# Pre-mRNA-splicing factor 38B, putative (PF3D7_1407300), Plasmodium falciparum [Q8IM21]

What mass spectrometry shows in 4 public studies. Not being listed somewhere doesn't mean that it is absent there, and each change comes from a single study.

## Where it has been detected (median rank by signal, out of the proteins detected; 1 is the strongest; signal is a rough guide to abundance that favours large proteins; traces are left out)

gametocytes | #860 of 4300 (1 study)
cultured cells | #1200 of 3800 (2 studies, 990 to 1500)
asexual blood stage (Plasmodium falciparum with Homo sapiens) | #2200 of 5900 (1 study)

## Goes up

Plasmodium falciparum parasites in cultured human red blood cells, whole cell lysate | GID2 knockout vs wild type | 2× (n=5)

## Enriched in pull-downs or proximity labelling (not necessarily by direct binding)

streptavidin pull-downs from Plasmodium falciparum PfPhIL1-BirA-GFP blood-stage parasites vs streptavidin pull-downs from Plasmodium falciparum 3D7 blood-stage parasites | PhIL1-BirA-GFP with biotin vs wild-type 3D7 with biotin | 2.9× (n=2)